Protein composition of human iPSC-derived neural stem cells infected with dengue virus [1-373 of 1495]

Neural stem cells derived from human induced pluripotent stem cells, cultured as monolayers or neurospheres, were infected with dengue virus, a flavivirus related to Zika virus but not associated with congenital brain malformations. It serves as a comparison for the Zika-infected cultures. Whole-cell lysates were analysed by label-free data-independent mass spectrometry, searching only human proteins.

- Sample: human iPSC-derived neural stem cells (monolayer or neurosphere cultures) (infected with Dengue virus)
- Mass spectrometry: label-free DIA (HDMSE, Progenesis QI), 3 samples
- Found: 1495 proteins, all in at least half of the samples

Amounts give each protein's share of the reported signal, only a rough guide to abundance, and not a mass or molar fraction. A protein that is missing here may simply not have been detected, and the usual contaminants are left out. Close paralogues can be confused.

rank	gene	protein_id	protein	abundance (%)
1	ACTG1/ACTB/DSG1/…	P63261	Actin, cytoplasmic 2	4.2
2	GAPDH	P04406	Glyceraldehyde-3-phosphate dehydrogenase	2.3
3	H4C1	P62805	Histone H4	1.7
4	GPNMB	Q14956	Transmembrane glycoprotein NMB	1.5
5	CRABP1	P29762	Cellular retinoic acid-binding protein 1	1.5
6	UBB/UBC/UBA52	P0CG47	Polyubiquitin-B	1.2
7	VIM	P08670	Vimentin	0.95
8	TUBB	P07437	Tubulin beta chain	0.79
9	MIF	P14174	Macrophage migration inhibitory factor	0.78
10	HSPA8/BBS5	P11142	Heat shock cognate 71 kDa protein	0.7
11	HNRNPK	P61978	Heterogeneous nuclear ribonucleoprotein K	0.68
12	CFL1	P23528	Cofilin-1	0.66
13	LDHB	P07195	L-lactate dehydrogenase B chain	0.61
14	NPM1	P06748	Nucleophosmin	0.6
15	HNRNPUL1	Q9BUJ2	Heterogeneous nuclear ribonucleoprotein U-like protein 1	0.57
16	MAP1B	P46821	Microtubule-associated protein 1B	0.57
17	H1-2/H1-3/H1-1	P16403	Histone H1.2	0.56
18	CKB/CCDC169	P12277	Creatine kinase B-type	0.55
19	ENO1	P06733	Alpha-enolase	0.54
20	TPI1	P60174	Triosephosphate isomerase	0.54
21	VARS1	P26640	Valine--tRNA ligase	0.53
22	PFN1	P07737	Profilin-1	0.52
23	TMSB4X	P62328	Thymosin beta-4	0.51
24	HSP90AB1	P08238	Heat shock protein HSP 90-beta	0.51
25	TUBB3	Q13509	Tubulin beta-3 chain	0.51
26	RPS3A	P61247	Small ribosomal subunit protein eS1	0.5
27	PPIA	P62937	Peptidyl-prolyl cis-trans isomerase A	0.5
28	PKM	P14618	Pyruvate kinase PKM	0.5
29	PRDX2	P32119	Peroxiredoxin-2	0.49
30	SET/SETSIP	Q01105	Protein SET	0.48
31	YWHAZ	P63104	14-3-3 protein zeta/delta	0.46
32	H3-3A	P84243	Histone H3.3	0.45
33	SEC61A1	P61619	Protein transport protein Sec61 subunit alpha isoform 1	0.45
34	AHCYL1	O43865	S-adenosylhomocysteine hydrolase-like protein 1	0.45
35	HNRNPA2B1	P22626	Heterogeneous nuclear ribonucleoproteins A2/B1	0.45
36	RPS4X	P62701	Small ribosomal subunit protein eS4, X isoform	0.44
37	H3C15	Q71DI3	Histone H3.2	0.43
38	ACTBL2	Q562R1	Beta-actin-like protein 2	0.42
39	TALDO1	P37837	Transaldolase	0.39
40	TUBB2A	Q13885	Tubulin beta-2A chain	0.39
41	CALM2/CALM1/CALM3	P0DP24	Calmodulin-2	0.38
42	HNRNPA1/HNRNPA1L2	P09651	Heterogeneous nuclear ribonucleoprotein A1	0.37
43	H3C1	P68431	Histone H3.1	0.37
44	RAN	P62826	GTP-binding nuclear protein Ran	0.36
45	PRDX1	Q06830	Peroxiredoxin-1	0.36
46	EEF2	P13639	Elongation factor 2	0.36
47	HNRNPU	Q00839	Heterogeneous nuclear ribonucleoprotein U	0.34
48	CCT4	P50991	T-complex protein 1 subunit delta	0.34
49	HSP90AA1/HSP90AA2P	P07900	Heat shock protein HSP 90-alpha	0.33
50	HSPA5	P11021	Endoplasmic reticulum chaperone BiP	0.33
51	HSPE1	P61604	10 kDa heat shock protein, mitochondrial	0.33
52	SEPTIN14	Q6ZU15	Septin-14	0.33
53	GSTP1	P09211	Glutathione S-transferase P	0.32
54	CYB5B	O43169	Cytochrome b5 type B	0.32
55	ACLY	P53396	ATP-citrate synthase	0.32
56	CALR	P27797	Calreticulin	0.31
57	ALDOA	P04075	Fructose-bisphosphate aldolase A	0.31
58	AARS1	P49588	Alanine--tRNA ligase, cytoplasmic	0.31
59	PGK1	P00558	Phosphoglycerate kinase 1	0.3
60	LMNB1	P20700	Lamin-B1	0.3
61	YWHAE	P62258	14-3-3 protein epsilon	0.29
62	MRTO4	Q9UKD2	mRNA turnover protein 4 homolog	0.28
63	HSPD1	P10809	60 kDa heat shock protein, mitochondrial	0.28
64	CHD3	Q12873	Chromodomain-helicase-DNA-binding protein 3	0.27
65	DPYSL2	Q16555	Dihydropyrimidinase-related protein 2	0.27
66	TUBB2B	Q9BVA1	Tubulin beta-2B chain	0.26
67	MCM2	P49736	DNA replication licensing factor MCM2	0.26
68	MDH2	P40926	Malate dehydrogenase, mitochondrial	0.25
69	H2AC21	Q8IUE6	Histone H2A type 2-B	0.25
70	HSP90B1	P14625	Endoplasmin	0.25
71	GDI2	P50395	Rab GDP dissociation inhibitor beta	0.25
72	DDOST	P39656	Dolichyl-diphosphooligosaccharide--protein glycosyltransferase 48 kDa subunit	0.25
73	TKT	P29401	Transketolase	0.24
74	UBA1	P22314	Ubiquitin-like modifier-activating enzyme 1	0.24
75	CANX	P27824	Calnexin	0.24
76	H2AC14/H2AC11/H2AC7/…	Q99878	Histone H2A type 1-J	0.24
77	RPLP2	P05387	Large ribosomal subunit protein P2	0.23
78	NASP	P49321	Nuclear autoantigenic sperm protein	0.23
79	DPYSL5	Q9BPU6	Dihydropyrimidinase-related protein 5	0.23
80	PTMA	P06454	Prothymosin alpha	0.22
81	ATP5F1B	P06576	ATP synthase F(1) complex subunit beta, mitochondrial	0.22
82	SMARCD1	Q96GM5	SWI/SNF-related matrix-associated actin-dependent regulator of chromatin subfamily D member 1	0.22
83	ATP5F1A	P25705	ATP synthase F(1) complex subunit alpha, mitochondrial	0.22
84	FLNA	P21333	Filamin-A	0.22
85	NME2	P22392	Nucleoside diphosphate kinase B	0.22
86	VCP	P55072	Transitional endoplasmic reticulum ATPase	0.22
87	DUSP9	Q99956	Dual specificity protein phosphatase 9	0.21
88	ZNF844	Q08AG5	Zinc finger protein 844	0.21
89	THTPA	Q9BU02	Thiamine-triphosphatase	0.21
90	PTBP1	P26599	Polypyrimidine tract-binding protein 1	0.21
91	RPL12	P30050	Large ribosomal subunit protein uL11	0.21
92	H3-4	Q16695	Histone H3.1t	0.21
93	PRKDC	P78527	DNA-dependent protein kinase catalytic subunit	0.2
94	DHX9	Q08211	ATP-dependent RNA helicase A	0.2
95	CCDC180	Q9P1Z9	Coiled-coil domain-containing protein 180	0.2
96	FUBP1	Q96AE4	Far upstream element-binding protein 1	0.2
97	H1-5	P16401	Histone H1.5	0.19
98	NES/ARHGEF11/INPP5B/…	P48681	Nestin	0.19
99	PDIA3	P30101	Protein disulfide-isomerase A3	0.19
100	PGD	P52209	6-phosphogluconate dehydrogenase, decarboxylating	0.19
101	SUMO3/SUMO2/SUMO4	P55854	Small ubiquitin-related modifier 3	0.19
102	PAFAH1B3	Q15102	Platelet-activating factor acetylhydrolase IB subunit alpha1	0.19
103	TUBA1C	Q9BQE3	Tubulin alpha-1C chain	0.19
104	H1-6	P22492	Histone H1t	0.19
105	NAP1L1	P55209	Nucleosome assembly protein 1-like 1	0.19
106	MAP2	P11137	Microtubule-associated protein 2	0.18
107	ANKRD11	Q6UB99	Ankyrin repeat domain-containing protein 11	0.18
108	RPSA	P08865	Small ribosomal subunit protein uS2	0.18
109	RPL7/SLC43A3	P18124	Large ribosomal subunit protein uL30	0.18
110	PAICS	P22234	Bifunctional phosphoribosylaminoimidazole carboxylase/phosphoribosylaminoimidazole succinocarboxamide synthetase	0.18
111	EIF4A1	P60842	Eukaryotic initiation factor 4A-I	0.18
112	DECR1	Q16698	2,4-dienoyl-CoA reductase [(3E)-enoyl-CoA-producing], mitochondrial	0.18
113	PPIB	P23284	Peptidyl-prolyl cis-trans isomerase B	0.18
114	SUGCT	Q9HAC7	Succinyl-CoA:glutarate CoA-transferase	0.18
115	MYH10	P35580	Myosin-10	0.17
116	ANP32A/ANP32D	P39687	Acidic leucine-rich nuclear phosphoprotein 32 family member A	0.17
117	PGAM1	P18669	Phosphoglycerate mutase 1	0.17
118	PSME2	Q9UL46	Proteasome activator complex subunit 2	0.17
119	HNRNPL	P14866	Heterogeneous nuclear ribonucleoprotein L	0.17
120	RACK1	P63244	Small ribosomal subunit protein RACK1	0.17
121	RPLP1	P05386	Large ribosomal subunit protein P1	0.17
122	STMN1	P16949	Stathmin	0.17
123	FASN	P49327	Fatty acid synthase	0.16
124	SEC14L6	B5MCN3	SEC14-like protein 6	0.16
125	XRCC6	P12956	X-ray repair cross-complementing protein 6	0.16
126	PRPF8	Q6P2Q9	Pre-mRNA-processing-splicing factor 8	0.16
127	ILF2	Q12905	Interleukin enhancer-binding factor 2	0.16
128	AHCY	P23526	Adenosylhomocysteinase	0.16
129	ANXA2/ANXA2P2	P07355	Annexin A2	0.16
130	PEBP1	P30086	Phosphatidylethanolamine-binding protein 1	0.16
131	ALDH7A1	P49419	Alpha-aminoadipic semialdehyde dehydrogenase	0.16
132	PI4KA/PI4KAP1	P42356	Phosphatidylinositol 4-kinase alpha	0.16
133	KPNB1	Q14974	Importin subunit beta-1	0.16
134	TCP1	P17987	T-complex protein 1 subunit alpha	0.16
135	IMPDH2	P12268	Inosine-5'-monophosphate dehydrogenase 2	0.16
136	GMFB	P60983	Glia maturation factor beta	0.16
137	HMGB1	P09429	High mobility group protein B1	0.15
138	PYGB	P11216	Glycogen phosphorylase, brain form	0.15
139	PSMD3	O43242	26S proteasome non-ATPase regulatory subunit 3	0.15
140	PTGES3	Q15185	Prostaglandin E synthase 3	0.15
141	HSPA9	P38646	Stress-70 protein, mitochondrial	0.15
142	PDIA6	Q15084	Protein disulfide-isomerase A6	0.15
143	HUWE1	Q7Z6Z7	E3 ubiquitin-protein ligase HUWE1	0.15
144	RPS2	P15880	Small ribosomal subunit protein uS5	0.15
145	PSAT1	Q9Y617	Phosphoserine aminotransferase	0.15
146	SOD1	P00441	Superoxide dismutase [Cu-Zn]	0.15
147	SRRT	Q9BXP5	Serrate RNA effector molecule homolog	0.15
148	MARCKS	P29966	Myristoylated alanine-rich C-kinase substrate	0.15
149	SAR1A	Q9NR31	Small COPII coat GTPase SAR1A	0.15
150	HNRNPH1	P31943	Heterogeneous nuclear ribonucleoprotein H	0.15
151	MYL6	P60660	Myosin light polypeptide 6	0.14
152	NCL	P19338	Nucleolin	0.14
153	FSCN1	Q16658	Fascin	0.14
154	SFPQ	P23246	Splicing factor, proline- and glutamine-rich	0.14
155	NACA/NACA4P	E9PAV3	Nascent polypeptide-associated complex subunit alpha, muscle-specific form	0.14
156	SNRPD1	P62314	Small nuclear ribonucleoprotein Sm D1	0.14
157	H2BC18/H2BC5/H2BC4/…	Q5QNW6	Histone H2B type 2-F	0.14
158	MARCKSL1	P49006	MARCKS-related protein	0.14
159	EIF4A3	P38919	Eukaryotic initiation factor 4A-III	0.14
160	CPNE1	Q99829	Copine-1	0.14
161	PSAP	P07602	Prosaposin	0.14
162	LDHC	P07864	L-lactate dehydrogenase C chain	0.14
163	ARF3/ARF1/ARF6	P61204	ADP-ribosylation factor 3	0.13
164	MATR3	P43243	Matrin-3	0.13
165	RPS6KA6	Q9UK32	Ribosomal protein S6 kinase alpha-6	0.13
166	PCDHGB4	Q9UN71	Protocadherin gamma-B4	0.13
167	FLT1	P17948	Vascular endothelial growth factor receptor 1	0.13
168	IGF2BP1	Q9NZI8	Insulin-like growth factor 2 mRNA-binding protein 1	0.13
169	SERPINH1	P50454	Serpin H1	0.13
170	RPS18	P62269	Small ribosomal subunit protein uS13	0.13
171	SNRPA	P09012	U1 small nuclear ribonucleoprotein A	0.13
172	RPS5/NF2	P46782	Small ribosomal subunit protein uS7	0.13
173	FKBP4	Q02790	Peptidyl-prolyl cis-trans isomerase FKBP4	0.13
174	PHB1	P35232	Prohibitin 1	0.13
175	TRAP1	Q12931	Heat shock protein 75 kDa, mitochondrial	0.13
176	STIP1	P31948	Stress-induced-phosphoprotein 1	0.13
177	HNRNPR	O43390	Heterogeneous nuclear ribonucleoprotein R	0.13
178	CLTC	Q00610	Clathrin heavy chain 1	0.13
179	HNRNPM	P52272	Heterogeneous nuclear ribonucleoprotein M	0.13
180	ISG15	P05161	Ubiquitin-like protein ISG15	0.13
181	VDAC1	P21796	Non-selective voltage-gated ion channel VDAC1	0.13
182	HYOU1	Q9Y4L1	Hypoxia up-regulated protein 1	0.12
183	TBCA	O75347	Tubulin-specific chaperone A	0.12
184	SNRNP200	O75643	U5 small nuclear ribonucleoprotein 200 kDa helicase	0.12
185	DHFR	P00374	Dihydrofolate reductase	0.12
186	YWHAB/SFN	P31946	14-3-3 protein beta/alpha	0.12
187	UBE2D3/UBE2D2/UBE2D4	P61077	Ubiquitin-conjugating enzyme E2 D3	0.12
188	PPP2R1A	P30153	Serine/threonine-protein phosphatase 2A 65 kDa regulatory subunit A alpha isoform	0.12
189	XRCC5	P13010	X-ray repair cross-complementing protein 5	0.12
190	PCBP1	Q15365	Poly(rC)-binding protein 1	0.12
191	YWHAQ	P27348	14-3-3 protein theta	0.12
192	WARS1	P23381	Tryptophan--tRNA ligase, cytoplasmic	0.12
193	NONO	Q15233	Non-POU domain-containing octamer-binding protein	0.12
194	HNRNPA3	P51991	Heterogeneous nuclear ribonucleoprotein A3	0.12
195	ACTN2	P35609	Alpha-actinin-2	0.12
196	TTBK1	Q5TCY1	Tau-tubulin kinase 1	0.12
197	RPS3	P23396	Small ribosomal subunit protein uS3	0.12
198	VPS18	Q9P253	Vacuolar protein sorting-associated protein 18 homolog	0.12
199	PCNA	P12004	Proliferating cell nuclear antigen	0.11
200	VCL	P18206	Vinculin	0.11
201	COTL1	Q14019	Coactosin-like protein	0.11
202	RANBP1	P43487	Ran-specific GTPase-activating protein	0.11
203	ANXA5	P08758	Annexin A5	0.11
204	OLA1	Q9NTK5	Obg-like ATPase 1	0.11
205	CAPZB	P47756	F-actin-capping protein subunit beta	0.11
206	PRDX6	P30041	Peroxiredoxin-6	0.11
207	PGM2	Q96G03	Phosphopentomutase	0.11
208	PCBP2	Q15366	Poly(rC)-binding protein 2	0.11
209	KHSRP	Q92945	Far upstream element-binding protein 2	0.11
210	CRMP1	Q14194	Dihydropyrimidinase-related protein 1	0.11
211	MTHFD1	P11586	C-1-tetrahydrofolate synthase, cytoplasmic	0.11
212	AK1	P00568	Adenylate kinase isoenzyme 1	0.11
213	ANXA6	P08133	Annexin A6	0.11
214	KRT8	P05787	Keratin, type II cytoskeletal 8	0.11
215	RPS6	P62753	Small ribosomal subunit protein eS6	0.1
216	ACAT2	Q9BWD1	Acetyl-CoA acetyltransferase, cytosolic	0.1
217	EEF1G	P26641	Elongation factor 1-gamma	0.1
218	TPM4	P67936	Tropomyosin alpha-4 chain	0.1
219	RPS12	P25398	Small ribosomal subunit protein eS12	0.1
220	TRIM28	Q13263	Transcription intermediary factor 1-beta	0.1
221	MDH1	P40925	Malate dehydrogenase, cytoplasmic	0.1
222	PSMA7	O14818	Proteasome subunit alpha type-7	0.1
223	API5	Q9BZZ5	Apoptosis inhibitor 5	0.1
224	KIAA1614	Q5VZ46	Uncharacterized protein KIAA1614	0.1
225	IMMT	Q16891	MICOS complex subunit MIC60	0.1
226	TUBB1	Q9H4B7	Tubulin beta-1 chain	0.1
227	PARK7	Q99497	Parkinson disease protein 7	0.1
228	SNRPD3	P62318	Small nuclear ribonucleoprotein Sm D3	0.1
229	SRSF1	Q07955	Serine/arginine-rich splicing factor 1	0.099
230	RPL30	P62888	Large ribosomal subunit protein eL30	0.099
231	ARHGDIA	P52565	Rho GDP-dissociation inhibitor 1	0.099
232	RPS16	P62249	Small ribosomal subunit protein uS9	0.099
233	RPS10/RPS10P5	P46783	Small ribosomal subunit protein eS10	0.098
234	MSH2	P43246	DNA mismatch repair protein Msh2	0.098
235	STRBP	Q96SI9	Spermatid perinuclear RNA-binding protein	0.098
236	DNM1L	O00429	Dynamin-1-like protein	0.098
237	PRDX5	P30044	Peroxiredoxin-5, mitochondrial	0.098
238	SGTA	O43765	Small glutamine-rich tetratricopeptide repeat-containing protein alpha	0.097
239	SNRPD2	P62316	Small nuclear ribonucleoprotein Sm D2	0.097
240	EEF1B2	P24534	Elongation factor 1-beta	0.097
241	RBMX	P38159	RNA-binding motif protein, X chromosome	0.097
242	FUS	P35637	RNA-binding protein FUS	0.096
243	RPS15A	P62244	Small ribosomal subunit protein uS8	0.095
244	WDR82	Q6UXN9	WD repeat-containing protein 82	0.095
245	CCT8	P50990	T-complex protein 1 subunit theta	0.095
246	CCT7	Q99832	T-complex protein 1 subunit eta	0.095
247	CAP1/CAP2	Q01518	Adenylyl cyclase-associated protein 1	0.095
248	KHDRBS1	Q07666	KH domain-containing, RNA-binding, signal transduction-associated protein 1	0.094
249	HNRNPH3	P31942	Heterogeneous nuclear ribonucleoprotein H3	0.094
250	NXN	Q6DKJ4	Nucleoredoxin	0.094
251	HNRNPD	Q14103	Heterogeneous nuclear ribonucleoprotein D0	0.094
252	HSPA4	P34932	Heat shock 70 kDa protein 4	0.093
253	HNRNPC/HNRNPCL2/HNRNPCL3/…	P07910	Heterogeneous nuclear ribonucleoproteins C1/C2	0.093
254	MDK	P21741	Midkine	0.093
255	UBE2L3	P68036	Ubiquitin-conjugating enzyme E2 L3	0.093
256	PSMB6	P28072	Proteasome subunit beta type-6	0.093
257	RPL14	P50914	Large ribosomal subunit protein eL14	0.093
258	HNRNPA0	Q13151	Heterogeneous nuclear ribonucleoprotein A0	0.092
259	MYH9	P35579	Myosin-9	0.092
260	CCT2	P78371	T-complex protein 1 subunit beta	0.092
261	FKBP10	Q96AY3	Peptidyl-prolyl cis-trans isomerase FKBP10	0.092
262	UCHL1	P09936	Ubiquitin carboxyl-terminal hydrolase isozyme L1	0.091
263	CCT6A	P40227	T-complex protein 1 subunit zeta	0.09
264	SAFB2	Q14151	Scaffold attachment factor B2	0.09
265	ATP5ME	P56385	ATP synthase F(0) complex subunit e, mitochondrial	0.09
266	SATB2	Q9UPW6	DNA-binding protein SATB2	0.089
267	ENKD1	Q9H0I2	Enkurin domain-containing protein 1	0.089
268	UBE2D1	P51668	Ubiquitin-conjugating enzyme E2 D1	0.088
269	RALY	Q9UKM9	RNA-binding protein Raly	0.088
270	RPL7A	P62424	Large ribosomal subunit protein eL8	0.088
271	SRP9	P49458	Signal recognition particle 9 kDa protein	0.087
272	SQOR	Q9Y6N5	Sulfide:quinone oxidoreductase, mitochondrial	0.086
273	CCT3	P49368	T-complex protein 1 subunit gamma	0.086
274	EEF1D	P29692	Elongation factor 1-delta	0.085
275	CAPZA1	P52907	F-actin-capping protein subunit alpha-1	0.085
276	CSTB	P04080	Cystatin-B	0.084
277	COPA	P53621	Coatomer subunit alpha	0.084
278	RPL4	P36578	Large ribosomal subunit protein uL4	0.084
279	KATNAL2	Q8IYT4	Katanin p60 ATPase-containing subunit A-like 2	0.084
280	ADH5	P11766	Alcohol dehydrogenase class-3	0.084
281	RPS13	P62277	Small ribosomal subunit protein uS15	0.084
282	P4HB	P07237	Protein disulfide-isomerase	0.083
283	LCP1	P13796	Plastin-2	0.083
284	DYNC1H1	Q14204	Cytoplasmic dynein 1 heavy chain 1	0.082
285	AKR1B1	P15121	Aldo-keto reductase family 1 member B1	0.082
286	RPL24	P83731	Large ribosomal subunit protein eL24	0.082
287	PHGDH	O43175	D-3-phosphoglycerate dehydrogenase	0.081
288	BASP1	P80723	Brain acid soluble protein 1	0.081
289	IDH1	O75874	Isocitrate dehydrogenase [NADP] cytoplasmic	0.081
290	PDIA4	P13667	Protein disulfide-isomerase A4	0.081
291	RTCB	Q9Y3I0	RNA-splicing ligase RtcB homolog	0.081
292	MACROH2A1	O75367	Core histone macro-H2A.1	0.081
293	SRSF3	P84103	Serine/arginine-rich splicing factor 3	0.081
294	SPTAN1	Q13813	Spectrin alpha chain, non-erythrocytic 1	0.08
295	GLO1	Q04760	Lactoylglutathione lyase	0.08
296	SPTBN1	Q01082	Spectrin beta chain, non-erythrocytic 1	0.08
297	YWHAG	P61981	14-3-3 protein gamma	0.08
298	ILF3	Q12906	Interleukin enhancer-binding factor 3	0.08
299	GPI	P06744	Glucose-6-phosphate isomerase	0.08
300	UTS2	O95399	Urotensin-2	0.079
301	SARNP	P82979	SAP domain-containing ribonucleoprotein	0.079
302	ACTN4	O43707	Alpha-actinin-4	0.079
303	RHOA/RHOB	P61586	Transforming protein RhoA	0.079
304	PARP1	P09874	Poly [ADP-ribose] polymerase 1	0.079
305	PCBP3	P57721	Poly(rC)-binding protein 3	0.078
306	NPC2	P61916	NPC intracellular cholesterol transporter 2	0.078
307	SRSF7	Q16629	Serine/arginine-rich splicing factor 7	0.078
308	PRKCSH	P14314	Glucosidase 2 subunit beta	0.078
309	G6PD	P11413	Glucose-6-phosphate 1-dehydrogenase	0.078
310	BLTP3A	Q6BDS2	Bridge-like lipid transfer protein family member 3A	0.078
311	ADISSP	Q9GZN8	Adipose-secreted signaling protein	0.078
312	RPS8	P62241	Small ribosomal subunit protein eS8	0.078
313	SMC3	Q9UQE7	Structural maintenance of chromosomes protein 3	0.077
314	STOX1	Q6ZVD7	Storkhead-box protein 1	0.077
315	EEF1A1P5	Q5VTE0	Putative elongation factor 1-alpha-like 3	0.077
316	CLCC1	Q96S66	Chloride channel CLIC-like protein 1	0.077
317	YAP1	P46937	Transcriptional coactivator YAP1	0.077
318	VDAC2	P45880	Non-selective voltage-gated ion channel VDAC2	0.077
319	HSD17B4	P51659	Peroxisomal multifunctional enzyme type 2	0.077
320	HMGB2	P26583	High mobility group protein B2	0.077
321	TPM3	P06753	Tropomyosin alpha-3 chain	0.077
322	RPL23	P62829	Large ribosomal subunit protein uL14	0.077
323	RPL5	P46777	Large ribosomal subunit protein uL18	0.076
324	TUBB4A	P04350	Tubulin beta-4A chain	0.075
325	LRFN1	Q9P244	Leucine-rich repeat and fibronectin type III domain-containing protein 1	0.075
326	LAMP1	P11279	Lysosome-associated membrane glycoprotein 1	0.075
327	GANAB	Q14697	Neutral alpha-glucosidase AB	0.075
328	PGLS	O95336	6-phosphogluconolactonase	0.075
329	PUF60	Q9UHX1	Poly(U)-binding-splicing factor PUF60	0.075
330	IDH2	P48735	Isocitrate dehydrogenase [NADP], mitochondrial	0.074
331	RPL18	Q07020	Large ribosomal subunit protein eL18	0.074
332	RPS20	P60866	Small ribosomal subunit protein uS10	0.073
333	SLC25A3	Q00325	Solute carrier family 25 member 3	0.073
334	RPL28	P46779	Large ribosomal subunit protein eL28	0.073
335	H2AX/H2AC1	P16104	Histone H2AX	0.073
336	CAVIN2	O95810	Caveolae-associated protein 2	0.072
337	RPL22	P35268	Large ribosomal subunit protein eL22	0.072
338	CARHSP1	Q9Y2V2	Calcium-regulated heat-stable protein 1	0.072
339	MAP4	P27816	Microtubule-associated protein 4	0.072
340	UBE2N/UBE2NL	P61088	Ubiquitin-conjugating enzyme E2 N	0.072
341	ATIC	P31939	Bifunctional purine biosynthesis protein ATIC	0.072
342	MCM4	P33991	DNA replication licensing factor MCM4	0.072
343	CNN3	Q15417	Calponin-3	0.071
344	SNRPE	P62304	Small nuclear ribonucleoprotein E	0.071
345	PSMD11	O00231	26S proteasome non-ATPase regulatory subunit 11	0.071
346	DPYSL3	Q14195	Dihydropyrimidinase-related protein 3	0.071
347	CNDP2	Q96KP4	Cytosolic non-specific dipeptidase	0.071
348	RPS19	P39019	Small ribosomal subunit protein eS19	0.07
349	EIF3H	O15372	Eukaryotic translation initiation factor 3 subunit H	0.07
350	PTBP2	Q9UKA9	Polypyrimidine tract-binding protein 2	0.07
351	SF1	Q15637	Splicing factor 1	0.07
352	ST13/ST13P5	P50502	Hsc70-interacting protein	0.07
353	EIF5A/EIF5AL1	P63241	Eukaryotic translation initiation factor 5A-1	0.07
354	RPL35	P42766	Large ribosomal subunit protein uL29	0.069
355	RAD23B/RAD23A	P54727	UV excision repair protein RAD23 homolog B	0.069
356	CBX5	P45973	Chromobox protein homolog 5	0.069
357	PFN2	P35080	Profilin-2	0.068
358	DDX17	Q92841	Probable ATP-dependent RNA helicase DDX17	0.068
359	DNAAF8	Q8IYS4	Dynein axonemal assembly factor 8	0.068
360	RAB6A	P20340	Ras-related protein Rab-6A	0.068
361	SRP14	P37108	Signal recognition particle 14 kDa protein	0.068
362	HSP90AB2P	Q58FF8	Putative heat shock protein HSP 90-beta 2	0.068
363	PA2G4	Q9UQ80	Proliferation-associated protein 2G4	0.068
364	FDPS	P14324	Farnesyl pyrophosphate synthase	0.068
365	EIF3K	Q9UBQ5	Eukaryotic translation initiation factor 3 subunit K	0.067
366	GPC6/GPC4	Q9Y625	Glypican-6	0.067
367	ZNHIT2	Q9UHR6	Zinc finger HIT domain-containing protein 2	0.067
368	TUFM	P49411	Elongation factor Tu, mitochondrial	0.067
369	DHX15	O43143	ATP-dependent RNA helicase DHX15	0.067
370	DCLK2	Q8N568	Serine/threonine-protein kinase DCLK2	0.067
371	DBN1	Q16643	Drebrin	0.067
372	SSB	P05455	Lupus La protein	0.066
373	CUL3	Q13618	Cullin-3	0.066

Abundant proteins include glycolytic enzymes, histones, vimentin, CRABP1, MAP1B, beta-III tubulin and brain-type creatine kinase, matching a neural progenitor population, with brain glycogen phosphorylase also detected. Monolayer and neurosphere cultures are pooled, so the list averages two culture formats.